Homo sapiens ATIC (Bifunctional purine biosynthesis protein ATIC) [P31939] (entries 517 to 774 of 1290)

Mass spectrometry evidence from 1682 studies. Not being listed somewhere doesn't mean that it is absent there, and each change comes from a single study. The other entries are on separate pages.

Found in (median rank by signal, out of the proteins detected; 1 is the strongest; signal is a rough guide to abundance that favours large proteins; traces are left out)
• skull  #440 of 4200 (2 studies, 410 to 480)
• breast tumor  #390 of 3200 (9 studies, middle half 280 to 600)
• iPSC-derived neural stem cells (Homo sapiens with Zika virus)  #260 of 1500 (1 study)
• pancreatic islets  #470 of 4700 (3 studies, 460 to 600)
• D283 Med cells  #670 of 9600 (1 study)
• spleen  #390 of 3200 (1 study)
• BT-20 cells  #540 of 6000 (2 studies, 450 to 630)
• MCF10A cells  #410 of 3400 (11 studies, middle half 200 to 540)
• fibroblasts  #530 of 5700 (6 studies, 430 to 900)
• SNU-475 cells  #220 of 1000 (1 study)
• CaOV3 cells  #500 of 5000 (1 study)
• HaCaT cells  #340 of 2300 (10 studies, middle half 240 to 410)
• podocytes  #360 of 2700 (2 studies, 320 to 400)
• iPSC-derived astrocytes (Homo sapiens with JC polyomavirus)  #610 of 7600 (1 study)
• LPS141 cells  #570 of 6600 (1 study)
• olfactory neuroepithelial cells  #380 of 2900 (1 study)
• 2-cell embryo  #550 of 6100 (1 study)
• adipose tissue mast cells  #380 of 3000 (1 study)
• hepatic progenitor cells  #410 of 3400 (1 study)
• CD8+ T cells  #340 of 2400 (4 studies, 220 to 640)
• peripheral blood mononuclear cells  #550 of 5900 (5 studies, 78 to 800)
• cardiac fibroblasts  #400 of 3200 (2 studies, 340 to 460)
• AC16 cells  #570 of 6500 (2 studies, 420 to 730)
• endothelial cells  #370 of 2700 (2 studies, 300 to 440)
• gingival fibroblasts (Homo sapiens with Human alphaherpesvirus 1)  #510 of 5200 (1 study)
• bone marrow plasma cells  #500 of 4900 (2 studies, 440 to 560)
• KM12 cells  #530 of 5500 (2 studies, 470 to 590)
• epidermal keratinocytes  #390 of 2900 (3 studies, 240 to 940)
• KGN cells  #460 of 4100 (3 studies, 390 to 530)
• neural stem cell spheroids  #370 of 2600 (1 study)
• HMC3 cells  #650 of 8100 (2 studies, 220 to 1100)
• pancreatic tumor  #520 of 5100 (4 studies, 460 to 600)
• HEK293T cells (Homo sapiens with Human immunodeficiency virus 1)  #200 of 800 (1 study)
• 3D bone model  #420 of 3300 (1 study)
• SK-BR-3 cells  #550 of 5600 (3 studies, 430 to 1200)
• pelvis  #540 of 5400 (1 study)
• pancreatic ductal adenocarcinoma cells  #280 of 1400 (1 study)
• head and neck squamous cell carcinoma tumor  #710 of 9200 (1 study)
• skin mast cells  #400 of 2900 (1 study)
• OVCAR-8 cells  #570 of 6000 (3 studies, 410 to 690)
• T cells  #450 of 3700 (7 studies, 100 to 520)
• PC-3 and PC-3M cells  #380 of 2600 (1 study)
• HFE cells  #300 of 1700 (1 study)
• nasal mucosa  #370 of 2400 (2 studies, 240 to 490)
• left atrium  #540 of 5300 (1 study)
• colorectal adenoma  #540 of 5200 (2 studies, 420 to 660)
• skin organoid epidermis  #630 of 7100 (1 study)
• Ishikawa cells  #550 of 5400 (2 studies, 540 to 560)
• MFM223 and MDA-MB-231 cells  #630 of 6900 (1 study)
• HEK293T cells (Homo sapiens with Human immunodeficiency virus 2)  #220 of 820 (1 study)
• metastatic pancreatic ductal adenocarcinoma tumor  #640 of 7000 (1 study)
• germinal vesicle oocytes  #600 of 6000 (1 study)
• colon  #510 of 4300 (9 studies, middle half 380 to 630)
• granulosa cells  #490 of 4000 (4 studies, 280 to 700)
• OVCAR-3 cells  #660 of 7300 (3 studies, 330 to 1100)
• pancreas  #470 of 3600 (6 studies, 250 to 730)
• glioblastoma  #460 of 3400 (8 studies, middle half 340 to 560)
• BxPC-3 cells  #460 of 3300 (3 studies, 210 to 460)
• synovial membrane  #670 of 7000 (1 study)
• ARPE-19 cells  #650 of 6600 (2 studies, 540 to 760)
• B cells  #430 of 2900 (3 studies, 380 to 580)
• microglia  #680 of 7200 (1 study)
• RMG-1 cells  #410 of 2500 (1 study)
• platelets  #450 of 3100 (7 studies, 240 to 810)
• teratoma  #470 of 3400 (1 study)
• trigeminal ganglion  #390 of 2300 (1 study)
• bone marrow stromal cells  #430 of 2800 (2 studies, 390 to 470)
• IMR-32 cells  #460 of 3200 (1 study)
• H226 cells  #460 of 3100 (1 study)
• endometrial stromal cells  #290 of 1300 (1 study)
• CD8+ T cell clones  #440 of 2800 (1 study)
• glioma stem cells  #700 of 7000 (3 studies, 440 to 1100)
• peripheral blood AML blasts  #620 of 5500 (1 study)
• testicular peritubular cells  #420 of 2600 (2 studies, 290 to 550)
• epidermis of skin equivalent  #500 of 3700 (1 study)
• brain organoids (Homo sapiens with Oropouche virus)  #610 of 5200 (1 study)
• pancreatic stellate cells  #430 of 2600 (2 studies, 230 to 640)
• SNU-387 cells  #670 of 6300 (2 studies, 400 to 940)
• dorsolateral prefrontal cortex  #450 of 2800 (1 study)
• diffuse intrinsic pontine glioma cells  #430 of 2600 (1 study)
• ocular surface  #340 of 1600 (1 study)
• QH cells  #500 of 3500 (1 study)
• KM12L4a cells  #640 of 5600 (1 study)
• substantia nigra  #490 of 3200 (4 studies, 320 to 830)
• iPSC-derived microglia  #590 of 4800 (4 studies, 340 to 790)
• CA1 region of hippocampus  #630 of 5300 (1 study)
• T-ALL cells  #590 of 4800 (2 studies, 460 to 730)
• HUVEC  #670 of 6000 (7 studies, 240 to 1100)
• transplanted colon organoids  #590 of 4700 (1 study)
• thrombus  #370 of 1800 (2 studies, 210 to 530)
• pancreatic tumor epithelium  #490 of 3200 (1 study)
• oral squamous cell carcinoma tissue  #360 of 1700 (1 study)
• KYSE-270 cells  #800 of 8300 (1 study)
• glioblastoma stem cells  #510 of 3400 (1 study)
• skin  #510 of 3400 (11 studies, middle half 450 to 780)
• breast  #420 of 2300 (6 studies, 290 to 590)
• midbrain organoids  #580 of 4400 (2 studies, 480 to 680)
• aortic smooth muscle cells  #640 of 5300 (1 study)
• bone marrow mesenchymal stromal cells  #610 of 4800 (2 studies, 280 to 950)
• iPSC-derived neural stem cells  #340 of 1500 (1 study)
• iPSC-derived neural stem cells (Homo sapiens with Dengue virus)  #340 of 1500 (1 study)
• exocrine pancreas  #670 of 5800 (2 studies, 520 to 820)
• blood  #270 of 950 (3 studies, 150 to 300)
• meningioma  #360 of 1600 (2 studies, 280 to 440)
• HK-2 cells  #600 of 4600 (2 studies, 410 to 800)
• pancreatic neuroendocrine neoplasm  #740 of 7000 (1 study)
• BEAS-2B cells  #450 of 2500 (3 studies, 330 to 460)
• blood platelets  #390 of 1900 (3 studies, 360 to 640)
• U251 cells  #660 of 5400 (3 studies, 500 to 960)
• organotypic epidermis  #730 of 6700 (1 study)
• MUTZ-3 cells  #580 of 4200 (1 study)
• gastric tumor tissue immune cells  #370 of 1600 (1 study)
• air-liquid interface bronchial epithelial cultures (Homo sapiens with Rhinovirus C)  #400 of 1900 (1 study)
• brain  #620 of 4700 (5 studies, 380 to 850)
• lung microvascular endothelial cells  #620 of 4600 (1 study)
• monocytes  #490 of 2900 (4 studies, 330 to 890)
• anterior lens capsule  #680 of 5500 (1 study)
• EA.hy926 cells  #810 of 7900 (2 studies, 690 to 940)
• intrahepatic cholangiocarcinoma cell lines  #470 of 2700 (1 study)
• left atrial appendage  #430 of 2200 (1 study)
• mature monocyte-derived dendritic cells (Homo sapiens with human herpesvirus 1)  #560 of 3800 (1 study)
• neuroepithelial stem cells  #520 of 3200 (1 study)
• PNT1A cells  #670 of 5300 (1 study)
• SF188 cells  #490 of 2800 (1 study)
• entorhinal cortex  #640 of 4800 (1 study)
• olfactory bulb  #510 of 3000 (2 studies, 350 to 670)
• tear fluid  #450 of 2400 (7 studies, 240 to 600)
• BT-549 cells  #720 of 5900 (4 studies, 300 to 980)
• nasal epithelium ALI culture (Homo sapiens with Severe acute respiratory syndrome coronavirus 2)  #610 of 4300 (1 study)
• mitral valve  #510 of 3000 (1 study)
• HGEK-16 gingival keratinocytes (Homo sapiens with Aggregatibacter aphrophilus)  #540 of 3300 (1 study)
• Merkel cell carcinoma xenograft tumor (Homo sapiens with Mus musculus)  #980 of 11000 (1 study)
• cardiac organoids  #680 of 5200 (2 studies, 540 to 830)
• medulla oblongata  #510 of 2900 (1 study)
• decidua  #410 of 1900 (1 study)
• pheochromocytoma cells  #570 of 3600 (1 study)
• nasal epithelium ALI culture  #620 of 4300 (1 study)
• tonsil  #570 of 3600 (2 studies, 450 to 700)
• upper respiratory tract swabs (Homo sapiens with Severe acute respiratory syndrome coronavirus 2)  #330 of 1200 (1 study)
• endothelial colony forming cells  #880 of 8300 (1 study)
• thyroid  #420 of 1900 (3 studies, 260 to 940)
• hepatocyte-like cells  #550 of 3300 (1 study)
• kidney endothelial cells  #890 of 8500 (1 study)
• iPSC-derived endothelial cells  #790 of 6700 (1 study)
• HSMM-C3 cells  #620 of 4100 (1 study)
• adrenal gland  #780 of 6300 (3 studies, 740 to 980)
• hippocampus  #630 of 4100 (4 studies, 340 to 820)
• brain endothelial cells  #900 of 8500 (1 study)
• hippocampal graft (Homo sapiens with Mus musculus)  #860 of 7600 (1 study)
• ileum  #580 of 3500 (1 study)
• glomeruli  #610 of 3800 (2 studies, 490 to 730)
• subcutaneous adipose tissue  #550 of 3100 (4 studies, 300 to 820)
• cytotrophoblast progenitor cells  #530 of 2900 (1 study)
• HMEC-1 cells  #570 of 3300 (1 study)
• prostate cancer cells  #660 of 4500 (4 studies, 360 to 1400)
• alveolar type 2 epithelial cells  #510 of 2600 (1 study)
• liver endothelial cells  #920 of 8400 (1 study)
• jejunal mucosa  #800 of 6400 (1 study)
• mature monocyte-derived dendritic cells  #620 of 3800 (1 study)
• bone marrow  #620 of 3800 (2 studies, 550 to 700)
• high-grade glioma  #600 of 3500 (2 studies, 530 to 660)
• MDA-MB-435 cells  #460 of 2000 (1 study)
• anus  #520 of 2600 (1 study)
• seminal vesicle  #440 of 1800 (1 study)
• HGEK-16 gingival keratinocytes (Homo sapiens with Aggregatibacter actinomycetemcomitans)  #590 of 3300 (1 study)
• BeWo b30 cells  #650 of 4000 (1 study)
• intermediate monocytes  #660 of 4100 (1 study)
• aortic valve  #640 of 3800 (1 study)
• H1975 cells  #570 of 3000 (1 study)
• low-density neutrophils  #590 of 3200 (1 study)
• ascending colon  #490 of 2300 (1 study)
• type 2 skeletal muscle fibers  #450 of 1900 (1 study)
• skin-derived mast cells  #660 of 4100 (1 study)
• honeycomb cyst airway  #620 of 3500 (1 study)
• gingival crevicular fluid (Homo sapiens with microbial community)  #520 of 2500 (1 study)
• iPSC-derived astrocytes  #860 of 6800 (4 studies, 370 to 1100)
• H1944 cells  #540 of 2700 (1 study)
• Huh7 cells (Homo sapiens with Dengue virus)  #450 of 1800 (1 study)
• liver  #720 of 4700 (21 studies, middle half 520 to 990)
• thoracic aorta  #870 of 6800 (1 study)
• astrocytes (Homo sapiens with Severe acute respiratory syndrome coronavirus 2)  #790 of 5600 (1 study)
• urinary bladder  #580 of 3100 (2 studies, 220 to 950)
• cardiac endothelial cells  #970 of 8400 (1 study)
• dermal interstitial fluid  #380 of 1300 (1 study)
• lung endothelial cells  #980 of 8500 (1 study)
• lymph node perfusate  #410 of 1500 (1 study)
• melanoma tumor  #560 of 2700 (1 study)
• umbilical vein endothelial cells  #680 of 4100 (6 studies, 180 to 1100)
• hepatic stellate cells  #860 of 6400 (1 study)
• gastric tumor tissue  #410 of 1500 (1 study)
• monocyte-derived mature dendritic cells (Homo sapiens with Human alphaherpesvirus 1)  #670 of 3900 (1 study)
• breast cell lines  #520 of 2300 (1 study)
• pancreatic β-like cell spheroids  #520 of 2400 (1 study)
• CD4+ CAR-T cells  #770 of 5100 (1 study)
• cardiac microtissue  #620 of 3300 (1 study)
• skin tumor  #870 of 6500 (1 study)
• coronary artery endothelial cells  #680 of 3900 (4 studies, 280 to 990)
• MDA-MB-436 cells  #440 of 1600 (1 study)
• HFF-1 cells (Homo sapiens with Monkeypox virus)  #600 of 3000 (1 study)
• macrophages  #660 of 3600 (2 studies, 560 to 760)
• sonicate fluid  #480 of 1900 (2 studies, 360 to 590)
• embryo  #380 of 1200 (1 study)
• LN-18 cells  #530 of 2300 (1 study)
• rectal cancer  #700 of 4000 (1 study)
• HGEK-16 gingival keratinocytes  #620 of 3100 (1 study)
• monocyte-derived macrophages  #690 of 3900 (10 studies, middle half 420 to 1100)
• HGEK-16 gingival keratinocytes (Homo sapiens with Aggregatibacter aphrophilus with Aggregatibacter actinomycetemcomitans)  #640 of 3300 (1 study)
• cerebral cortex  #830 of 5500 (5 studies, 620 to 950)
• femoral artery  #680 of 3600 (1 study)
• kidney cortex  #630 of 3100 (3 studies, 230 to 660)
• esophagus  #660 of 3400 (5 studies, 360 to 1100)
• WI-38 cells  #570 of 2500 (1 study)
• bronchoalveolar lavage fluid  #650 of 3200 (2 studies, 570 to 720)
• lung  #650 of 3200 (10 studies, middle half 320 to 760)
• placenta  #460 of 1600 (3 studies, 140 to 570)
• paraganglioma  #670 of 3500 (1 study)
• frontal cortex  #680 of 3500 (6 studies, 320 to 880)
• thyroid gland  #720 of 4000 (3 studies, 440 to 730)
• glomerulus  #490 of 1800 (5 studies, 230 to 1500)
• aortic endothelial cells  #910 of 6100 (2 studies, 850 to 970)
• HSC-6 cells  #660 of 3200 (1 study)
• liver spheroids  #710 of 3700 (2 studies, 480 to 930)
• right ventricle myocardium  #600 of 2600 (1 study)
• visceral adipose tissue  #560 of 2300 (3 studies, 270 to 630)
• double-positive cells  #890 of 5800 (1 study)
• carotid atherosclerotic plaque  #650 of 3000 (2 studies, 280 to 1000)
• perirhinal cortex  #830 of 4900 (1 study)
• bone marrow mesenchymal progenitor cells  #700 of 3500 (1 study)
• monocyte-derived mature dendritic cells  #740 of 3900 (1 study)
• lens  #350 of 880 (2 studies, 340 to 370)
• SK-MEL-239 cells  #820 of 4700 (1 study)
• infrarenal aorta  #580 of 2300 (1 study)
• heart left ventricle  #670 of 3100 (5 studies, 330 to 1100)
• motor cortex  #670 of 3000 (1 study)
• telencephalic organoids  #930 of 5900 (1 study)
• astrocytes (Homo sapiens with Human immunodeficiency virus 1 with Severe acute respiratory syndrome coronavirus 2)  #910 of 5600 (1 study)
• temporal cortex  #840 of 4800 (2 studies, 740 to 950)
• kidney tubules  #860 of 5000 (1 study)
• proximal tubular epithelial cells  #980 of 6400 (1 study)
• hCMEC/D3 cells  #910 of 5500 (2 studies, 580 to 1200)
• blood outgrowth endothelial cells  #1100 of 8300 (1 study)
• valve interstitial cells  #1100 of 7600 (1 study)
• TIG-3 cells  #1000 of 6700 (1 study)
• iPSC-derived midbrain dopaminergic neurons  #1000 of 6800 (2 studies, 990 to 1100)
• pleura  #930 of 5500 (1 study)
• mural thrombus  #520 of 1700 (1 study)
• cortical neurons  #580 of 2200 (1 study)
• dentate gyrus  #880 of 4900 (1 study)
• HFF cells infected with parasites (Toxoplasma gondii with Homo sapiens)  #800 of 4000 (1 study)
• oral squamous cell carcinoma  #860 of 4600 (1 study)
• OV231 cells  #1100 of 7200 (1 study)
• temporal lobe  #780 of 3800 (1 study)
• pancreatic tumor stroma  #560 of 1900 (1 study)
• primary hepatocytes  #900 of 4900 (3 studies, 800 to 950)
• occipital cortex  #800 of 3800 (1 study)
• tumor interstitial fluid  #480 of 1400 (2 studies, 160 to 800)
• prostate  #660 of 2500 (4 studies, 270 to 920)
• HepaRG cells  #620 of 2200 (3 studies, 390 to 650)